Protein content of human stem cell-derived induced neurons at day 12 [1-413 of 6198]

Human H9 embryonic stem cells carrying an inducible NGN2 transgene were converted into induced neurons (iNeurons) and collected on day 12 of differentiation. Whole-cell lysates were digested and quantified by isobaric-tag mass spectrometry. These wild-type cells served as the reference line for a study of how ER-phagy receptors remodel the endoplasmic reticulum during neurogenesis.

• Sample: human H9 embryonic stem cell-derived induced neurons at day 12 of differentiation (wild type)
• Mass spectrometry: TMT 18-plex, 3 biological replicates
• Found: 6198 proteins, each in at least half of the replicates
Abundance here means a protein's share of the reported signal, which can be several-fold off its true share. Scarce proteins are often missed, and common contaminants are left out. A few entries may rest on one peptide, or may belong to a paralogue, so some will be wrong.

Symbol	Name	Share (ppm)
RPS12	Small ribosomal subunit protein eS12	9500
MDH1	Malate dehydrogenase, cytoplasmic	7200
PRDX2	Peroxiredoxin-2	6200
PKM	Pyruvate kinase PKM	6200
YWHAZ	14-3-3 protein zeta/delta	6100
HNRNPAB	Heterogeneous nuclear ribonucleoprotein A/B	5100
HNRNPA3	Heterogeneous nuclear ribonucleoprotein A3	4700
PPIA	Peptidyl-prolyl cis-trans isomerase A	4300
MAP1B	Microtubule-associated protein 1B	4100
NEFL	Neurofilament light polypeptide	4000
IGF2BP1	Insulin-like growth factor 2 mRNA-binding protein 1	3700
EEF1A2	Elongation factor 1-alpha 2	3600
ATP5F1A	ATP synthase F(1) complex subunit alpha, mitochondrial	3400
CALU	Calumenin	3400
TMSB10	Thymosin beta-10	3300
TUBB3	Tubulin beta-3 chain	3200
CFL1	Cofilin-1	3100
CAP1	Adenylyl cyclase-associated protein 1	3100
TALDO1	Transaldolase	3000
SEPTIN7	Septin-7	3000
H2BC26	Histone H2B type 3-B	2900
SSB	Lupus La protein	2900
INA	Alpha-internexin	2800
RAD23B	UV excision repair protein RAD23 homolog B	2700
HNRNPU	Heterogeneous nuclear ribonucleoprotein U	2600
IDH1	Isocitrate dehydrogenase [NADP] cytoplasmic	2600
EWSR1	RNA-binding protein EWS	2600
HNRNPC	Heterogeneous nuclear ribonucleoproteins C1/C2	2500
DBN1	Drebrin	2400
HNRNPM	Heterogeneous nuclear ribonucleoprotein M	2400
TPM3	Tropomyosin alpha-3 chain	2300
CRMP1	Dihydropyrimidinase-related protein 1	2300
LDHB	L-lactate dehydrogenase B chain	2200
ILF3	Interleukin enhancer-binding factor 3	2200
ATP5IF1	ATPase inhibitor, mitochondrial	2200
OLA1	Obg-like ATPase 1	2200
EEF2	Elongation factor 2	2200
EIF4B	Eukaryotic translation initiation factor 4B	2100
RPS3A	Small ribosomal subunit protein eS1	2000
SPTBN2	Spectrin beta chain, non-erythrocytic 2	2000
DDB1	DNA damage-binding protein 1	2000
USP7	Ubiquitin carboxyl-terminal hydrolase 7	2000
STIP1	Stress-induced-phosphoprotein 1	2000
NCAM1	Neural cell adhesion molecule 1	1900
NCL	Nucleolin	1900
PGK1	Phosphoglycerate kinase 1	1900
NUCKS1	Nuclear ubiquitous casein and cyclin-dependent kinase substrate 1	1900
HNRNPH1	Heterogeneous nuclear ribonucleoprotein H	1900
MESD	LRP chaperone MESD	1900
SFPQ	Splicing factor, proline- and glutamine-rich	1800
MSN	Moesin	1800
MAP2	Microtubule-associated protein 2	1800
TCOF1	Treacle protein	1700
HSP90AA1	Heat shock protein HSP 90-alpha	1700
PRDX4	Peroxiredoxin-4	1700
UBA1	Ubiquitin-like modifier-activating enzyme 1	1600
NES	Nestin	1600
BCLAF1	Bcl-2-associated transcription factor 1	1600
FSCN1	Fascin	1600
VBP1	Prefoldin subunit 3	1500
EZR	Ezrin	1500
SUCLG1	Succinate--CoA ligase [ADP/GDP-forming] subunit alpha, mitochondrial	1500
HTATSF1	17S U2 SnRNP complex component HTATSF1	1500
NSF	Vesicle-fusing ATPase	1500
NUMA1	Nuclear mitotic apparatus protein 1	1500
MYH9	Myosin-9	1500
HADHA	Trifunctional enzyme subunit alpha, mitochondrial	1500
RPS6	Small ribosomal subunit protein eS6	1500
H1-5	Histone H1.5	1500
CAND1	Cullin-associated NEDD8-dissociated protein 1	1500
CKB	Creatine kinase B-type	1500
SNRNP200	U5 small nuclear ribonucleoprotein 200 kDa helicase	1500
TUBA1A	Tubulin alpha-1A chain	1400
SCRN1	Secernin-1	1400
GARS1	Glycine--tRNA ligase	1400
HNRNPD	Heterogeneous nuclear ribonucleoprotein D0	1400
RPS3	Small ribosomal subunit protein uS3	1400
PLD3	5'-3' exonuclease PLD3	1400
CCT8	T-complex protein 1 subunit theta	1400
HDLBP	Vigilin	1400
PAK3	Serine/threonine-protein kinase PAK 3	1400
CCT7	T-complex protein 1 subunit eta	1300
NCBP1	Nuclear cap-binding protein subunit 1	1300
ACLY	ATP-citrate synthase	1300
HNRNPL	Heterogeneous nuclear ribonucleoprotein L	1300
TWF1	Twinfilin-1	1300
HK1	Hexokinase-1	1300
RPL6	Large ribosomal subunit protein eL6	1300
PDIA4	Protein disulfide-isomerase A4	1300
ACTR1A	Alpha-centractin	1300
AKAP12	A-kinase anchor protein 12	1300
DDX5	Probable ATP-dependent RNA helicase DDX5	1300
LRPPRC	Leucine-rich PPR motif-containing protein, mitochondrial	1300
CORO1C	Coronin-1C	1200
TARDBP	TAR DNA-binding protein 43	1200
HNRNPUL1	Heterogeneous nuclear ribonucleoprotein U-like protein 1	1200
COX7C	Cytochrome c oxidase subunit 7C, mitochondrial	1200
COPB1	Coatomer subunit beta	1200
ADAR	Double-stranded RNA-specific adenosine deaminase	1200
KHSRP	Far upstream element-binding protein 2	1200
KLC1	Kinesin light chain 1	1200
CLTC	Clathrin heavy chain 1	1200
LANCL1	Glutathione S-transferase LANCL1	1200
UCHL1	Ubiquitin carboxyl-terminal hydrolase isozyme L1	1200
XRCC6	X-ray repair cross-complementing protein 6	1200
H0YHG0	DnaJ homolog subfamily C member 14	1200
ANXA6	Annexin A6	1200
UBTF	Nucleolar transcription factor 1	1200
PRPF19	Pre-mRNA-processing factor 19	1200
TCP1	T-complex protein 1 subunit alpha	1200
UGGT1	UDP-glucose:glycoprotein glucosyltransferase 1	1200
ATP5PO	ATP synthase peripheral stalk subunit OSCP, mitochondrial	1200
NME2	Nucleoside diphosphate kinase B	1200
HSD17B10	3-hydroxyacyl-CoA dehydrogenase type-2	1200
RPL31	Large ribosomal subunit protein eL31	1200
PPA1	Inorganic pyrophosphatase	1100
ESD	S-formylglutathione hydrolase	1100
RSF1	Remodeling and spacing factor 1	1100
FH	Fumarate hydratase, mitochondrial	1100
RCN1	Reticulocalbin-1	1100
TPPP3	Tubulin polymerization-promoting protein family member 3	1100
STMN1	Stathmin	1100
TUBB	Tubulin beta chain	1100
DDX39B	Spliceosome RNA helicase DDX39B	1100
EEF1G	Elongation factor 1-gamma	1100
IGF2BP3	Insulin-like growth factor 2 mRNA-binding protein 3	1100
HSP90AB1	Heat shock protein HSP 90-beta	1100
PPIB	Peptidyl-prolyl cis-trans isomerase B	1100
CTPS1	CTP synthase 1	1100
PNN	Pinin	1100
ATP1A3	Sodium/potassium-transporting ATPase subunit alpha-3	1100
SUCLG2	Succinate--CoA ligase [GDP-forming] subunit beta, mitochondrial	1100
SNRNP70	U1 small nuclear ribonucleoprotein 70 kDa	1100
CANX	Calnexin	1100
HNRNPK	Heterogeneous nuclear ribonucleoprotein K	1100
IMMT	MICOS complex subunit MIC60	1100
PSMA6	Proteasome subunit alpha type-6	1100
IDH2	Isocitrate dehydrogenase [NADP], mitochondrial	1100
NASP	Nuclear autoantigenic sperm protein	1100
GAP43	Neuromodulin	1100
ACTC1	Actin, alpha cardiac muscle 1	1100
HRC	Sarcoplasmic reticulum histidine-rich calcium-binding protein	1100
NPM1	Nucleophosmin	1100
TP53BP1	TP53-binding protein 1	1100
FLNB	Filamin-B	1100
HSPD1	60 kDa heat shock protein, mitochondrial	1100
SMARCC2	SWI/SNF complex subunit SMARCC2	1000
COPA	Coatomer subunit alpha	1000
ANK2	Ankyrin-2	1000
ACAT2	Acetyl-CoA acetyltransferase, cytosolic	1000
NEFM	Neurofilament medium polypeptide	1000
GAPDH	Glyceraldehyde-3-phosphate dehydrogenase	1000
PABPC1	Polyadenylate-binding protein 1	1000
GSTP1	Glutathione S-transferase P	1000
VDAC1	Non-selective voltage-gated ion channel VDAC1	990
SPTAN1	Spectrin alpha chain, non-erythrocytic 1	990
HSPA5	Endoplasmic reticulum chaperone BiP	980
RBM39	RNA-binding protein 39	980
NUDC	Nuclear migration protein nudC	980
CTNNBL1	Beta-catenin-like protein 1	980
EPB41L3	Band 4.1-like protein 3	980
PRDX1	Peroxiredoxin-1	970
NSFL1C	NSFL1 cofactor p47	960
VCL	Vinculin	960
ALDOA	Fructose-bisphosphate aldolase A	950
KTN1	Kinectin	940
BASP1	Brain acid soluble protein 1	940
HNRNPR	Heterogeneous nuclear ribonucleoprotein R	930
MAP1A	Microtubule-associated protein 1A	920
PES1	Pescadillo homolog	920
LAMC1	Laminin subunit gamma-1	920
DSTN	Destrin	920
ALYREF	THO complex subunit 4	920
ACTN1	Alpha-actinin-1	910
GATAD2A	Transcriptional repressor p66-alpha	910
H4C1	Histone H4	910
TFAM	Transcription factor A, mitochondrial	900
PSME1	Proteasome activator complex subunit 1	890
PGD	6-phosphogluconate dehydrogenase, decarboxylating	890
PAFAH1B1	Platelet-activating factor acetylhydrolase IB subunit beta	890
GANAB	Neutral alpha-glucosidase AB	880
HSP90B1	Endoplasmin	880
CKAP4	Cytoskeleton-associated protein 4	880
ATP5PD	ATP synthase peripheral stalk subunit d, mitochondrial	880
ATRX	Transcriptional regulator ATRX	880
NRAS	GTPase NRas	880
RANBP2	E3 SUMO-protein ligase RanBP2	880
EIF4G2	D3DQV9_HUMAN Eukaryotic translation initiation factor 4 gamma 2	870
GLIPR2	Golgi-associated plant pathogenesis-related protein 1	870
RPLP1	Large ribosomal subunit protein P1	870
TMA7	Translation machinery-associated protein 7	870
KIF5C	Kinesin heavy chain isoform 5C	870
EIF4E	Eukaryotic translation initiation factor 4E	870
NCK2	Cytoplasmic protein NCK2	870
MARCKS	Myristoylated alanine-rich C-kinase substrate	860
HYOU1	Hypoxia up-regulated protein 1	860
RUFY3	Protein RUFY3	850
RPL18A	Large ribosomal subunit protein eL20	850
SRRM2	Serine/arginine repetitive matrix protein 2	850
SUMO1	Small ubiquitin-related modifier 1	850
KIF5B	Kinesin-1 heavy chain	830
RAB35	Ras-related protein Rab-35	830
SF3B2	Splicing factor 3B subunit 2	820
PABPN1	Polyadenylate-binding protein 2	820
DYNC1H1	Cytoplasmic dynein 1 heavy chain 1	810
CLINT1	Clathrin interactor 1	810
RACK1	Small ribosomal subunit protein RACK1	810
FLOT1	Flotillin-1	810
SEPTIN8	Septin-8	810
GPRIN1	G protein-regulated inducer of neurite outgrowth 1	810
PSMD11	26S proteasome non-ATPase regulatory subunit 11	800
SMC1A	Structural maintenance of chromosomes protein 1A	800
UBE2E3	Ubiquitin-conjugating enzyme E2 E3	790
CNTN2	Contactin-2	790
CPT2	Carnitine O-palmitoyltransferase 2, mitochondrial	790
TIMMDC1	Complex I assembly factor TIMMDC1, mitochondrial	780
LMNB2	Lamin-B2	780
ADD1	Alpha-adducin	780
GLDC	Glycine dehydrogenase (decarboxylating), mitochondrial	780
FLNC	Filamin-C	780
EEF1D	Elongation factor 1-delta	770
ZYX	Zyxin	770
PSMD2	26S proteasome non-ATPase regulatory subunit 2	770
HSPE1	10 kDa heat shock protein, mitochondrial	760
DLAT	Dihydrolipoyllysine-residue acetyltransferase component of pyruvate dehydrogenase complex, mitochondrial	760
SPTBN1	Spectrin beta chain, non-erythrocytic 1	760
GOT2	Aspartate aminotransferase, mitochondrial	750
TJP1	G3V1L9_HUMAN Tight junction protein 1 (Zona occludens 1), isoform CRA_a	750
AIFM1	Apoptosis-inducing factor 1, mitochondrial	740
ACAT1	Acetyl-CoA acetyltransferase, mitochondrial	740
MYH10	Myosin-10	740
PPP1R10	Serine/threonine-protein phosphatase 1 regulatory subunit 10	740
SNRPGP15	Putative small nuclear ribonucleoprotein G-like protein 15	730
CLGN	Calmegin	730
EIF5B	Eukaryotic translation initiation factor 5B	730
SACM1L	Phosphatidylinositol-3-phosphatase SAC1	730
KALRN	H7BXZ5_HUMAN Kalirin	730
WARS1	Tryptophan--tRNA ligase, cytoplasmic	720
GSTK1	Glutathione S-transferase kappa 1	720
EIF4G3	Eukaryotic translation initiation factor 4 gamma 3	710
WDR18	WD repeat-containing protein 18	710
SLC25A6	ADP/ATP translocase 3	710
MAPRE1	Microtubule-associated protein RP/EB family member 1	710
SLC16A1	Monocarboxylate transporter 1	710
SUB1	Activated RNA polymerase II transcriptional coactivator p15	700
NHERF1	Na(+)/H(+) exchange regulatory cofactor NHE-RF1	700
RABGAP1L	Rab GTPase-activating protein 1-like	700
POLR2A	DNA-directed RNA polymerase II subunit RPB1	700
DCTN1	Dynactin subunit 1	700
EPRS1	Bifunctional glutamate/proline--tRNA ligase	700
TERF2IP	Telomeric repeat-binding factor 2-interacting protein 1	690
TAGLN3	Transgelin-3	690
NOLC1	Nucleolar and coiled-body phosphoprotein 1	690
CTTN	Src substrate cortactin	690
TSG101	Tumor susceptibility gene 101 protein	690
UQCRC2	Cytochrome b-c1 complex subunit 2, mitochondrial	680
THYN1	Thymocyte nuclear protein 1	680
FASN	Fatty acid synthase	680
NPLOC4	Nuclear protein localization protein 4 homolog	680
CLASP1	CLIP-associating protein 1	680
EIF4A3	Eukaryotic initiation factor 4A-III	680
DST	Dystonin	670
CCT4	T-complex protein 1 subunit delta	670
CAMKV	CaM kinase-like vesicle-associated protein	670
FKBP3	Peptidyl-prolyl cis-trans isomerase FKBP3	670
PDIA3	Protein disulfide-isomerase A3	660
RPL35A	Large ribosomal subunit protein eL33	660
PLEC	Plectin	660
S100A13	Protein S100-A13	660
TPR	Nucleoprotein TPR	650
CKAP5	Cytoskeleton-associated protein 5	650
RTN4	Reticulon-4	650
TNC	Tenascin	650
HMGN1	Non-histone chromosomal protein HMG-14	650
AARS1	Alanine--tRNA ligase, cytoplasmic	650
AP2B1	AP-2 complex subunit beta	650
PRKCSH	K7ELL7_HUMAN Glucosidase 2 subunit beta	650
PGM3	Phosphoacetylglucosamine mutase	650
MDH2	Malate dehydrogenase, mitochondrial	650
APMAP	Adipocyte plasma membrane-associated protein	640
RNPEP	Aminopeptidase B	640
THRAP3	Thyroid hormone receptor-associated protein 3	640
GNAO1	Guanine nucleotide-binding protein G(o) subunit alpha	640
SH3PXD2B	SH3 and PX domain-containing protein 2B	630
TPP2	Tripeptidyl-peptidase 2	630
DERA	Deoxyribose-phosphate aldolase	630
IRGQ	Immunity-related GTPase family Q protein	630
MACF1	Microtubule-actin cross-linking factor 1, isoforms 1/2/3/4/5	630
VCP	Transitional endoplasmic reticulum ATPase	630
YLPM1	YLP motif-containing protein 1	630
ACADM	Medium-chain specific acyl-CoA dehydrogenase, mitochondrial	630
TKT	Transketolase	620
LAP3	Cytosol aminopeptidase	620
DPYSL2	Dihydropyrimidinase-related protein 2	620
RPS19	Small ribosomal subunit protein eS19	620
EIF3A	Eukaryotic translation initiation factor 3 subunit A	620
NONO	Non-POU domain-containing octamer-binding protein	620
PSMD1	26S proteasome non-ATPase regulatory subunit 1	620
CTTNBP2NL	CTTNBP2 N-terminal-like protein	610
ATP5J2-PTCD1	G3V325_HUMAN Pentatricopeptide repeat-containing protein 1, mitochondrial	610
THUMPD1	THUMP domain-containing protein 1	610
STRBP	Spermatid perinuclear RNA-binding protein	610
ACTN4	Alpha-actinin-4	610
SRSF1	Serine/arginine-rich splicing factor 1	610
P4HB	Protein disulfide-isomerase	610
PUM1	Pumilio homolog 1	610
TLN1	Talin-1	610
GCN1	Stalled ribosome sensor GCN1	610
LRPAP1	Alpha-2-macroglobulin receptor-associated protein	600
SMYD3	Histone-lysine N-methyltransferase SMYD3	600
SHMT2	Serine hydroxymethyltransferase, mitochondrial	600
PSMC4	26S proteasome regulatory subunit 6B	600
POTEE	POTE ankyrin domain family member E	590
SCAF8	SR-related and CTD-associated factor 8	590
COPB2	Coatomer subunit beta'	590
UGP2	UTP--glucose-1-phosphate uridylyltransferase	590
HSPA8	Heat shock cognate 71 kDa protein	590
DIABLO	Diablo IAP-binding mitochondrial protein	580
REPS1	RalBP1-associated Eps domain-containing protein 1	580
TMED2	Transmembrane emp24 domain-containing protein 2	580
ANP32B	Acidic leucine-rich nuclear phosphoprotein 32 family member B	580
RBMX	RNA-binding motif protein, X chromosome	580
PHPT1	14 kDa phosphohistidine phosphatase	580
VIM	Vimentin	570
TNKS1BP1	182 kDa tankyrase-1-binding protein	570
LRRC59	Leucine-rich repeat-containing protein 59	570
CRAT	Carnitine O-acetyltransferase	570
VPS29	Vacuolar protein sorting-associated protein 29	570
GMFB	Glia maturation factor beta	570
PSAP	Prosaposin	570
CCT6A	T-complex protein 1 subunit zeta	570
PRPF8	Pre-mRNA-processing-splicing factor 8	570
KDM1A	Lysine-specific histone demethylase 1A	570
CDH2	Cadherin-2	570
USO1	General vesicular transport factor p115	570
RBM14	RNA-binding protein 14	560
DCLK1	Serine/threonine-protein kinase DCLK1	560
TXLNA	Alpha-taxilin	560
SF3A1	Splicing factor 3A subunit 1	560
SLC44A2	Choline transporter-like protein 2	560
PPP1R7	Protein phosphatase 1 regulatory subunit 7	560
HMGA1	High mobility group protein HMG-I/HMG-Y	560
GDI2	Rab GDP dissociation inhibitor beta	560
ME2	NAD-dependent malic enzyme, mitochondrial	550
MECP2	Methyl-CpG-binding protein 2	550
PIP4P2	Type 2 phosphatidylinositol 4,5-bisphosphate 4-phosphatase	550
PDIA5	Protein disulfide-isomerase A5	550
SART3	Spliceosome associated factor 3, U4/U6 recycling protein	550
PTBP3	Polypyrimidine tract-binding protein 3	550
GSTM4	Glutathione S-transferase Mu 4	550
RALY	RNA-binding protein Raly	540
ROCK1	Rho-associated protein kinase 1	540
TBCA	Tubulin-specific chaperone A	540
MYO18A	Unconventional myosin-XVIIIa	540
BSG	Basigin	540
DHX15	ATP-dependent RNA helicase DHX15	540
PREX1	Phosphatidylinositol 3,4,5-trisphosphate-dependent Rac exchanger 1 protein	540
LAMB1	Laminin subunit beta-1	540
DECR1	2,4-dienoyl-CoA reductase [(3E)-enoyl-CoA-producing], mitochondrial	540
RSU1	Ras suppressor protein 1	540
CHD4	Chromodomain-helicase-DNA-binding protein 4	540
KHDRBS1	KH domain-containing, RNA-binding, signal transduction-associated protein 1	530
PITPNB	Phosphatidylinositol transfer protein beta isoform	530
KHDRBS2	KH domain-containing, RNA-binding, signal transduction-associated protein 2	530
PSPC1	Paraspeckle component 1	530
CPLX2	Complexin-2	530
CHAMP1	Chromosome alignment-maintaining phosphoprotein 1	530
LARS1	Leucine--tRNA ligase, cytoplasmic	530
RPL5	Large ribosomal subunit protein uL18	530
RAN	GTP-binding nuclear protein Ran	530
OGT	UDP-N-acetylglucosamine--peptide N-acetylglucosaminyltransferase 110 kDa subunit	530
USP11	Ubiquitin carboxyl-terminal hydrolase 11	530
MAP4	Microtubule-associated protein 4	530
SUPT6H	Transcription elongation factor SPT6	530
ZC3H18	Zinc finger CCCH domain-containing protein 18	530
GSPT1	Eukaryotic peptide chain release factor GTP-binding subunit ERF3A	530
RPL30	Large ribosomal subunit protein eL30	520
RPL3	Large ribosomal subunit protein uL3	520
EIF3E	Eukaryotic translation initiation factor 3 subunit E	520
HGS	Hepatocyte growth factor-regulated tyrosine kinase substrate	520
RPL10A	Large ribosomal subunit protein uL1	520
OGDH	2-oxoglutarate dehydrogenase complex component E1	520
AP2A1	AP-2 complex subunit alpha-1	520
HNRNPUL2	Heterogeneous nuclear ribonucleoprotein U-like protein 2	520
SUGP2	SURP and G-patch domain-containing protein 2	520
ATP1A1	Sodium/potassium-transporting ATPase subunit alpha-1	510
UPF1	Regulator of nonsense transcripts 1	510
VARS1	Valine--tRNA ligase	510
SF3B3	Splicing factor 3B subunit 3	510
RPS18	Small ribosomal subunit protein uS13	510
GLUD1	Glutamate dehydrogenase 1, mitochondrial	510
RPL36A	Large ribosomal subunit protein eL42	510
CLIC4	Chloride intracellular channel protein 4	510
SGTA	Small glutamine-rich tetratricopeptide repeat-containing protein alpha	510
RRBP1	Ribosome-binding protein 1	510
FARP1	FERM, ARHGEF and pleckstrin domain-containing protein 1	510
PA2G4	Proliferation-associated protein 2G4	510
DNAJA2	DnaJ homolog subfamily A member 2	510
MAP6	Microtubule-associated protein 6	510
NANS	N-acetylneuraminate-9-phosphate synthase	510
PHB1	Prohibitin 1	500
DIDO1	Death-inducer obliterator 1	500
KPNB1	Importin subunit beta-1	500
TECR	Very-long-chain enoyl-CoA reductase	500
RBM25	RNA-binding protein 25	500
MIA3	Transport and Golgi organization protein 1 homolog	500
NRDC	Nardilysin	500
PSIP1	PC4 and SFRS1-interacting protein	500
SLTM	SAFB-like transcription modulator	500
SEC31A	D6REX3_HUMAN Protein transport protein Sec31A	500
PRXL2A	Peroxiredoxin-like 2A	500
PTPN11	Tyrosine-protein phosphatase non-receptor type 11	490
TPM1	Tropomyosin alpha-1 chain	490

Neuronal cytoskeletal proteins rank high, including neurofilament light chain, alpha-internexin, tubulin beta-3, MAP1B and drebrin, alongside glycolytic enzymes and hnRNPs. The RNA-binding proteins IGF2BP1 and LIN28B, which are typical of embryonic and progenitor cells, are still detected at this early stage of conversion.